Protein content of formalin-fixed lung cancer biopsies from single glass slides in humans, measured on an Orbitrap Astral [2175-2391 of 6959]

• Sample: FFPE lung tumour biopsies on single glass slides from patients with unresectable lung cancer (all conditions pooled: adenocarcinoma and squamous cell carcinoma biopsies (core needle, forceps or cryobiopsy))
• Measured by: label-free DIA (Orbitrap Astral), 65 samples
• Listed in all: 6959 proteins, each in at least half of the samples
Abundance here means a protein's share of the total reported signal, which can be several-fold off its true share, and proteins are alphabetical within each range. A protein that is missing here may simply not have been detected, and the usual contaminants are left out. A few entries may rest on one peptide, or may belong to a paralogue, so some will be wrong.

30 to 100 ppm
{"gene": "ABCB10", "protein id": "Q9NRK6", "name": "ATP-binding cassette sub-family B member 10, mitochondrial"}
{"gene": "ABCC6", "protein id": "O95255", "name": "ATP-binding cassette sub-family C member 6"}
{"gene": "ABCD3", "protein id": "P28288", "name": "ATP-binding cassette sub-family D member 3"}
{"gene": "ABHD10", "protein id": "Q9NUJ1", "name": "Palmitoyl-protein thioesterase ABHD10, mitochondrial"}
{"gene": "ABHD11", "protein id": "Q8NFV4", "name": "sn-1-specific diacylglycerol lipase ABHD11"}
{"gene": "ACAP2", "protein id": "Q15057", "name": "Arf-GAP with coiled-coil, ANK repeat and PH domain-containing protein 2"}
{"gene": "ACOT7", "protein id": "O00154", "name": "Cytosolic acyl coenzyme A thioester hydrolase"}
{"gene": "ACOX1", "protein id": "Q15067", "name": "Peroxisomal acyl-coenzyme A oxidase 1"}
{"gene": "ADPRS", "protein id": "Q9NX46", "name": "ADP-ribosylhydrolase ARH3"}
{"gene": "AKR1B10", "protein id": "O60218", "name": "Aldo-keto reductase family 1 member B10"}
{"gene": "AKR1C2", "protein id": "P52895", "name": "Aldo-keto reductase family 1 member C2"}
{"gene": "ALDH3B1", "protein id": "P43353", "name": "Aldehyde dehydrogenase family 3 member B1"}
{"gene": "ALG1", "protein id": "Q9BT22", "name": "Chitobiosyldiphosphodolichol beta-mannosyltransferase"}
{"gene": "AP3S1", "protein id": "Q92572", "name": "AP-3 complex subunit sigma-1"}
{"gene": "APOO", "protein id": "Q9BUR5", "name": "MICOS complex subunit MIC26"}
{"gene": "ARFGAP2", "protein id": "Q8N6H7", "name": "ADP-ribosylation factor GTPase-activating protein 2"}
{"gene": "ARHGAP4", "protein id": "P98171", "name": "Rho GTPase-activating protein 4"}
{"gene": "ARL6IP4", "protein id": "Q66PJ3", "name": "ADP-ribosylation factor-like protein 6-interacting protein 4"}
{"gene": "ARL6IP6", "protein id": "Q8N6S5", "name": "ADP-ribosylation factor-like protein 6-interacting protein 6"}
{"gene": "ARPC5L", "protein id": "Q9BPX5", "name": "Actin-related protein 2/3 complex subunit 5-like protein"}
{"gene": "BAG2", "protein id": "O95816", "name": "BAG family molecular chaperone regulator 2"}
{"gene": "BLOC1S3", "protein id": "Q6QNY0", "name": "Biogenesis of lysosome-related organelles complex 1 subunit 3"}
{"gene": "BPI", "protein id": "P17213", "name": "Bactericidal permeability-increasing protein"}
{"gene": "BPNT1", "protein id": "O95861", "name": "3'(2'),5'-bisphosphate nucleotidase 1"}
{"gene": "C2CD2", "protein id": "Q9Y426", "name": "C2 domain-containing protein 2"}
{"gene": "CAMK2D", "protein id": "Q13557", "name": "Calcium/calmodulin-dependent protein kinase type II subunit delta"}
{"gene": "CASK", "protein id": "O14936", "name": "Peripheral plasma membrane protein CASK"}
{"gene": "CCDC12", "protein id": "Q8WUD4", "name": "Coiled-coil domain-containing protein 12"}
{"gene": "CCDC22", "protein id": "O60826", "name": "Coiled-coil domain-containing protein 22"}
{"gene": "CD209", "protein id": "Q9NNX6", "name": "CD209 antigen"}
{"gene": "CD2BP2", "protein id": "O95400", "name": "CD2 antigen cytoplasmic tail-binding protein 2"}
{"gene": "CDC27", "protein id": "P30260", "name": "Cell division cycle protein 27 homolog"}
{"gene": "CEP112", "protein id": "Q8N8E3", "name": "Centrosomal protein of 112 kDa"}
{"gene": "CFL2", "protein id": "Q9Y281", "name": "Cofilin-2"}
{"gene": "CHCHD6", "protein id": "Q9BRQ6", "name": "MICOS complex subunit MIC25"}
{"gene": "CHD4", "protein id": "Q14839", "name": "Chromodomain-helicase-DNA-binding protein 4"}
{"gene": "CHMP2B", "protein id": "Q9UQN3", "name": "Charged multivesicular body protein 2b"}
{"gene": "CHMP5", "protein id": "Q9NZZ3", "name": "Charged multivesicular body protein 5"}
{"gene": "CHP1", "protein id": "Q99653", "name": "Calcineurin B homologous protein 1"}
{"gene": "CLC", "protein id": "Q05315", "name": "Galectin-10"}
{"gene": "CLCC1", "protein id": "Q96S66", "name": "Chloride channel CLIC-like protein 1"}
{"gene": "CLPP", "protein id": "Q16740", "name": "ATP-dependent Clp protease proteolytic subunit, mitochondrial"}
{"gene": "CLPTM1L", "protein id": "Q96KA5", "name": "Lipid scramblase CLPTM1L"}
{"gene": "COL22A1", "protein id": "Q8NFW1", "name": "Collagen alpha-1(XXII) chain"}
{"gene": "COPS4", "protein id": "Q9BT78", "name": "COP9 signalosome complex subunit 4"}
{"gene": "CRABP2", "protein id": "P29373", "name": "Cellular retinoic acid-binding protein 2"}
{"gene": "CST6", "protein id": "Q15828", "name": "Cystatin-M"}
{"gene": "CTU1", "protein id": "Q7Z7A3", "name": "Cytoplasmic tRNA 2-thiolation protein 1"}
{"gene": "CYBC1", "protein id": "Q9BQA9", "name": "Cytochrome b-245 chaperone 1"}
{"gene": "CYSTM1", "protein id": "Q9H1C7", "name": "Cysteine-rich and transmembrane domain-containing protein 1"}
{"gene": "CZIB", "protein id": "Q9NWV4", "name": "CXXC motif containing zinc binding protein"}
{"gene": "DCPS", "protein id": "Q96C86", "name": "m7GpppX diphosphatase"}
{"gene": "DCTN4", "protein id": "Q9UJW0", "name": "Dynactin subunit 4"}
{"gene": "DDX19A", "protein id": "Q9NUU7", "name": "ATP-dependent RNA helicase DDX19A"}
{"gene": "DDX21", "protein id": "Q9NR30", "name": "Nucleolar RNA helicase 2"}
{"gene": "DHX36", "protein id": "Q9H2U1", "name": "ATP-dependent DNA/RNA helicase DHX36"}
{"gene": "DNAJC19", "protein id": "Q96DA6", "name": "Mitochondrial import inner membrane translocase subunit TIM14"}
{"gene": "DNAJC7", "protein id": "Q99615", "name": "DnaJ homolog subfamily C member 7"}
{"gene": "DYNC1LI1", "protein id": "Q9Y6G9", "name": "Cytoplasmic dynein 1 light intermediate chain 1"}
{"gene": "EDC4", "protein id": "Q6P2E9", "name": "Enhancer of mRNA-decapping protein 4"}
{"gene": "EIF2B1", "protein id": "Q14232", "name": "Translation initiation factor eIF2B subunit alpha"}
{"gene": "EIF2B2", "protein id": "P49770", "name": "Translation initiation factor eIF2B subunit beta"}
{"gene": "EMC2", "protein id": "Q15006", "name": "ER membrane protein complex subunit 2"}
{"gene": "ESRP1", "protein id": "Q6NXG1", "name": "Epithelial splicing regulatory protein 1"}
{"gene": "ETFDH", "protein id": "Q16134", "name": "Electron transfer flavoprotein-ubiquinone oxidoreductase, mitochondrial"}
{"gene": "FAM136A", "protein id": "Q96C01", "name": "Protein FAM136A"}
{"gene": "FARP1", "protein id": "Q9Y4F1", "name": "FERM, ARHGEF and pleckstrin domain-containing protein 1"}
{"gene": "FCGRT", "protein id": "P55899", "name": "IgG receptor FcRn large subunit p51"}
{"gene": "FGL2", "protein id": "Q14314", "name": "Fibroleukin"}
{"gene": "FHL3", "protein id": "Q13643", "name": "Four and a half LIM domains protein 3"}
{"gene": "FOXK1", "protein id": "P85037", "name": "Forkhead box protein K1"}
{"gene": "GADD45GIP1", "protein id": "Q8TAE8", "name": "Large ribosomal subunit protein mL64"}
{"gene": "GALK1", "protein id": "P51570", "name": "Galactokinase"}
{"gene": "GALNT1", "protein id": "Q10472", "name": "Polypeptide N-acetylgalactosaminyltransferase 1"}
{"gene": "GBP2", "protein id": "P32456", "name": "Guanylate-binding protein 2"}
{"gene": "GHITM", "protein id": "Q9H3K2", "name": "Growth hormone-inducible transmembrane protein"}
{"gene": "GLTP", "protein id": "Q9NZD2", "name": "Glycolipid transfer protein"}
{"gene": "GLYR1", "protein id": "Q49A26", "name": "Cytokine-like nuclear factor N-PAC"}
{"gene": "GMFB", "protein id": "P60983", "name": "Glia maturation factor beta"}
{"gene": "GNA13", "protein id": "Q14344", "name": "Guanine nucleotide-binding protein subunit alpha-13"}
{"gene": "GOLM2", "protein id": "Q6P4E1", "name": "Protein GOLM2"}
{"gene": "GOLPH3", "protein id": "Q9H4A6", "name": "Golgi phosphoprotein 3"}
{"gene": "GPX7", "protein id": "Q96SL4", "name": "Glutathione peroxidase 7"}
{"gene": "GRIPAP1", "protein id": "Q4V328", "name": "GRIP1-associated protein 1"}
{"gene": "GTF2F1", "protein id": "P35269", "name": "General transcription factor IIF subunit 1"}
{"gene": "GTPBP4", "protein id": "Q9BZE4", "name": "GTP-binding protein 4"}
{"gene": "GUK1", "protein id": "Q16774", "name": "Guanylate kinase"}
{"gene": "HDGFL2", "protein id": "Q7Z4V5", "name": "Hepatoma-derived growth factor-related protein 2"}
{"gene": "HLA-DPA1", "protein id": "P20036", "name": "HLA class II histocompatibility antigen, DP alpha 1 chain"}
{"gene": "HMGCS1", "protein id": "Q01581", "name": "Hydroxymethylglutaryl-CoA synthase, cytoplasmic"}
{"gene": "HMGN5", "protein id": "P82970", "name": "High mobility group nucleosome-binding domain-containing protein 5"}
{"gene": "HSPB8", "protein id": "Q9UJY1", "name": "Heat shock protein beta-8"}
{"gene": "HTRA1", "protein id": "Q92743", "name": "Serine protease HTRA1"}
{"gene": "IAH1", "protein id": "Q2TAA2", "name": "Isoamyl acetate-hydrolyzing esterase 1 homolog"}
{"gene": "ICAM3", "protein id": "P32942", "name": "Intercellular adhesion molecule 3"}
{"gene": "IGHV2-5", "protein id": "P01817", "name": "Immunoglobulin heavy variable 2-5"}
{"gene": "IPO5", "protein id": "O00410", "name": "Importin-5"}
{"gene": "IRF2BP2", "protein id": "Q7Z5L9", "name": "Interferon regulatory factor 2-binding protein 2"}
{"gene": "ISG15", "protein id": "P05161", "name": "Ubiquitin-like protein ISG15"}
{"gene": "ITGA2", "protein id": "P17301", "name": "Integrin alpha-2"}
{"gene": "ITGB5", "protein id": "P18084", "name": "Integrin beta-5"}
{"gene": "KCNAB2", "protein id": "Q13303", "name": "Voltage-gated potassium channel subunit beta-2"}
{"gene": "LACTB", "protein id": "P83111", "name": "Serine beta-lactamase-like protein LACTB, mitochondrial"}
{"gene": "LMO7", "protein id": "Q8WWI1", "name": "LIM domain only protein 7"}
{"gene": "LRRFIP1", "protein id": "Q32MZ4", "name": "Leucine-rich repeat flightless-interacting protein 1"}
{"gene": "LUC7L3", "protein id": "O95232", "name": "Luc7-like protein 3"}
{"gene": "LY6D", "protein id": "Q14210", "name": "Lymphocyte antigen 6D"}
{"gene": "MACF1", "protein id": "MACF1", "name": "microtubule actin crosslinking factor 1"}
{"gene": "MAP2K3", "protein id": "P46734", "name": "Dual specificity mitogen-activated protein kinase kinase 3"}
{"gene": "MBOAT7", "protein id": "Q96N66", "name": "Membrane-bound acylglycerophosphatidylinositol O-acyltransferase MBOAT7"}
{"gene": "MCM6", "protein id": "Q14566", "name": "DNA replication licensing factor MCM6"}
{"gene": "METAP1", "protein id": "P53582", "name": "Methionine aminopeptidase 1"}
{"gene": "MPP1", "protein id": "Q00013", "name": "55 kDa erythrocyte membrane protein"}
{"gene": "MRPL24", "protein id": "Q96A35", "name": "Large ribosomal subunit protein uL24m"}
{"gene": "MRPL27", "protein id": "Q9P0M9", "name": "Large ribosomal subunit protein bL27m"}
{"gene": "MRPL47", "protein id": "Q9HD33", "name": "Large ribosomal subunit protein uL29m"}
{"gene": "MRPL54", "protein id": "Q6P161", "name": "Large ribosomal subunit protein mL54"}
{"gene": "MRPS12", "protein id": "O15235", "name": "Small ribosomal subunit protein uS12m"}
{"gene": "MRTO4", "protein id": "Q9UKD2", "name": "mRNA turnover protein 4 homolog"}
{"gene": "MSH6", "protein id": "P52701", "name": "DNA mismatch repair protein Msh6"}
{"gene": "MTARC2", "protein id": "Q969Z3", "name": "Mitochondrial amidoxime reducing component 2"}
{"gene": "MTX1", "protein id": "Q13505", "name": "Metaxin-1"}
{"gene": "MUC1", "protein id": "P15941", "name": "Mucin-1"}
{"gene": "MYO5B", "protein id": "Q9ULV0", "name": "Unconventional myosin-Vb"}
{"gene": "NARF", "protein id": "Q9UHQ1", "name": "Nuclear prelamin A recognition factor"}
{"gene": "NCBP2", "protein id": "P52298", "name": "Nuclear cap-binding protein subunit 2"}
{"gene": "NDC80", "protein id": "O14777", "name": "Kinetochore protein NDC80 homolog"}
{"gene": "NDRG2", "protein id": "Q9UN36", "name": "Protein NDRG2"}
{"gene": "NDUFA9", "protein id": "Q16795", "name": "NADH dehydrogenase [ubiquinone] 1 alpha subcomplex subunit 9, mitochondrial"}
{"gene": "NDUFAF2", "protein id": "Q8N183", "name": "NADH dehydrogenase [ubiquinone] 1 alpha subcomplex assembly factor 2"}
{"gene": "NDUFB5", "protein id": "O43674", "name": "NADH dehydrogenase [ubiquinone] 1 beta subcomplex subunit 5, mitochondrial"}
{"gene": "NFIB", "protein id": "O00712", "name": "Nuclear factor 1 B-type"}
{"gene": "NHP2", "protein id": "Q9NX24", "name": "H/ACA ribonucleoprotein complex subunit 2"}
{"gene": "NOP16", "protein id": "Q9Y3C1", "name": "Nucleolar protein 16"}
{"gene": "NPLOC4", "protein id": "Q8TAT6", "name": "Nuclear protein localization protein 4 homolog"}
{"gene": "NUMB", "protein id": "P49757", "name": "Protein numb homolog"}
{"gene": "NUP35", "protein id": "Q8NFH5", "name": "Nucleoporin NUP35"}
{"gene": "NUP50", "protein id": "Q9UKX7", "name": "Nuclear pore complex protein Nup50"}
{"gene": "NUP58", "protein id": "Q9BVL2", "name": "Nucleoporin p58/p45"}
{"gene": "NUP98", "protein id": "P52948", "name": "Nuclear pore complex protein Nup98-Nup96"}
{"gene": "OAT", "protein id": "P04181", "name": "Ornithine aminotransferase, mitochondrial"}
{"gene": "OGA", "protein id": "O60502", "name": "Protein O-GlcNAcase"}
{"gene": "P3H1", "protein id": "Q32P28", "name": "Prolyl 3-hydroxylase 1"}
{"gene": "P4HA2", "protein id": "O15460", "name": "Prolyl 4-hydroxylase subunit alpha-2"}
{"gene": "PACS1", "protein id": "Q6VY07", "name": "Phosphofurin acidic cluster sorting protein 1"}
{"gene": "PARVB", "protein id": "Q9HBI1", "name": "Beta-parvin"}
{"gene": "PAWR", "protein id": "Q96IZ0", "name": "PRKC apoptosis WT1 regulator protein"}
{"gene": "PC", "protein id": "P11498", "name": "Pyruvate carboxylase, mitochondrial"}
{"gene": "PCCA", "protein id": "P05165", "name": "Propionyl-CoA carboxylase alpha chain, mitochondrial"}
{"gene": "PDGFB", "protein id": "P01127", "name": "Platelet-derived growth factor subunit B"}
{"gene": "PFKFB2", "protein id": "O60825", "name": "6-phosphofructo-2-kinase/fructose-2,6-bisphosphatase 2"}
{"gene": "PGM2L1", "protein id": "Q6PCE3", "name": "Glucose 1,6-bisphosphate synthase"}
{"gene": "PI4KA", "protein id": "P42356", "name": "Phosphatidylinositol 4-kinase alpha"}
{"gene": "PIN4", "protein id": "Q9Y237", "name": "Peptidyl-prolyl cis-trans isomerase NIMA-interacting 4"}
{"gene": "PIP4K2C", "protein id": "Q8TBX8", "name": "Phosphatidylinositol 5-phosphate 4-kinase type-2 gamma"}
{"gene": "PLBD1", "protein id": "Q6P4A8", "name": "Phospholipase B-like 1"}
{"gene": "PLGRKT", "protein id": "Q9HBL7", "name": "Plasminogen receptor (KT)"}
{"gene": "POLR2C", "protein id": "P19387", "name": "DNA-directed RNA polymerase II subunit RPB3"}
{"gene": "POLR2E", "protein id": "P19388", "name": "DNA-directed RNA polymerases I, II, and III subunit RPABC1"}
{"gene": "POLR2H", "protein id": "P52434", "name": "DNA-directed RNA polymerases I, II, and III subunit RPABC3"}
{"gene": "PPID", "protein id": "Q08752", "name": "Peptidyl-prolyl cis-trans isomerase D"}
{"gene": "PPIF", "protein id": "P30405", "name": "Peptidyl-prolyl cis-trans isomerase F, mitochondrial"}
{"gene": "PPP5C", "protein id": "P53041", "name": "Serine/threonine-protein phosphatase 5"}
{"gene": "PQBP1", "protein id": "O60828", "name": "Polyglutamine-binding protein 1"}
{"gene": "PRAF2", "protein id": "O60831", "name": "PRA1 family protein 2"}
{"gene": "PRMT5", "protein id": "O14744", "name": "Protein arginine N-methyltransferase 5"}
{"gene": "PRRC2C", "protein id": "Q9Y520", "name": "Protein PRRC2C"}
{"gene": "PRTN3", "protein id": "P24158", "name": "Myeloblastin"}
{"gene": "RBM22", "protein id": "Q9NW64", "name": "Pre-mRNA-splicing factor RBM22"}
{"gene": "RDH11", "protein id": "Q8TC12", "name": "Retinol dehydrogenase 11"}
{"gene": "RDH14", "protein id": "Q9HBH5", "name": "Retinol dehydrogenase 14"}
{"gene": "RFC2", "protein id": "P35250", "name": "Replication factor C subunit 2"}
{"gene": "RFC4", "protein id": "P35249", "name": "Replication factor C subunit 4"}
{"gene": "RHEB", "protein id": "Q15382", "name": "GTP-binding protein Rheb"}
{"gene": "RHOT2", "protein id": "Q8IXI1", "name": "Mitochondrial Rho GTPase 2"}
{"gene": "RNMT", "protein id": "O43148", "name": "mRNA cap guanine-N(7) methyltransferase"}
{"gene": "RPA3", "protein id": "P35244", "name": "Replication protein A 14 kDa subunit"}
{"gene": "SAMM50", "protein id": "Q9Y512", "name": "Sorting and assembly machinery component 50 homolog"}
{"gene": "SCAMP2", "protein id": "O15127", "name": "Secretory carrier-associated membrane protein 2"}
{"gene": "SCO1", "protein id": "O75880", "name": "Protein SCO1 homolog, mitochondrial"}
{"gene": "SEC16A", "protein id": "O15027", "name": "Protein transport protein Sec16A"}
{"gene": "SEC24A", "protein id": "O95486", "name": "Protein transport protein Sec24A"}
{"gene": "SEPTIN6", "protein id": "Q14141", "name": "Septin-6"}
{"gene": "SERPINB8", "protein id": "P50452", "name": "Serpin B8"}
{"gene": "SFRP2", "protein id": "Q96HF1", "name": "Secreted frizzled-related protein 2"}
{"gene": "SH3KBP1", "protein id": "Q96B97", "name": "SH3 domain-containing kinase-binding protein 1"}
{"gene": "SHC1", "protein id": "P29353", "name": "SHC-transforming protein 1"}
{"gene": "SLIT1", "protein id": "O75093", "name": "Slit homolog 1 protein"}
{"gene": "SMARCB1", "protein id": "Q12824", "name": "SWI/SNF-related matrix-associated actin-dependent regulator of chromatin subfamily B member 1"}
{"gene": "SNAPIN", "protein id": "O95295", "name": "SNARE-associated protein Snapin"}
{"gene": "SNRPF", "protein id": "P62306", "name": "Small nuclear ribonucleoprotein F"}
{"gene": "SORBS3", "protein id": "O60504", "name": "Vinexin"}
{"gene": "SRC", "protein id": "P12931", "name": "Proto-oncogene tyrosine-protein kinase Src"}
{"gene": "STAG2", "protein id": "Q8N3U4", "name": "Cohesin subunit SA-2"}
{"gene": "STAMBP", "protein id": "O95630", "name": "STAM-binding protein"}
{"gene": "STAT6", "protein id": "P42226", "name": "Signal transducer and activator of transcription 6"}
{"gene": "SWAP70", "protein id": "Q9UH65", "name": "Switch-associated protein 70"}
{"gene": "SYAP1", "protein id": "Q96A49", "name": "Synapse-associated protein 1"}
{"gene": "SYPL1", "protein id": "Q16563", "name": "Synaptophysin-like protein 1"}
{"gene": "TACC2", "protein id": "O95359", "name": "Transforming acidic coiled-coil-containing protein 2"}
{"gene": "TIMM50", "protein id": "Q3ZCQ8", "name": "Mitochondrial import inner membrane translocase subunit TIM50"}
{"gene": "TMED1", "protein id": "Q13445", "name": "Transmembrane emp24 domain-containing protein 1"}
{"gene": "TMEM167A", "protein id": "Q8TBQ9", "name": "Protein kish-A"}
{"gene": "TMEM214", "protein id": "Q6NUQ4", "name": "Transmembrane protein 214"}
{"gene": "TMEM41B", "protein id": "Q5BJD5", "name": "Transmembrane protein 41B"}
{"gene": "TMEM50A", "protein id": "O95807", "name": "Transmembrane protein 50A"}
{"gene": "TMX4", "protein id": "Q9H1E5", "name": "Thioredoxin-related transmembrane protein 4"}
{"gene": "TOP2B", "protein id": "Q02880", "name": "DNA topoisomerase 2-beta"}
{"gene": "TOR1AIP2", "protein id": "TOR1AIP2", "name": "torsin 1A interacting protein 2"}
{"gene": "TRADD", "protein id": "Q15628", "name": "Tumor necrosis factor receptor type 1-associated DEATH domain protein"}
{"gene": "UBLCP1", "protein id": "Q8WVY7", "name": "Ubiquitin-like domain-containing CTD phosphatase 1"}
{"gene": "UNC45A", "protein id": "Q9H3U1", "name": "Protein unc-45 homolog A"}
{"gene": "USP9X", "protein id": "Q93008", "name": "Ubiquitin carboxyl-terminal hydrolase 9X"}
{"gene": "VTI1B", "protein id": "Q9UEU0", "name": "Vesicle transport through interaction with t-SNAREs homolog 1B"}
{"gene": "YAP1", "protein id": "P46937", "name": "Transcriptional coactivator YAP1"}
{"gene": "YARS2", "protein id": "Q9Y2Z4", "name": "Tyrosine--tRNA ligase, mitochondrial"}
{"gene": "YTHDC1", "protein id": "Q96MU7", "name": "YTH domain-containing protein 1"}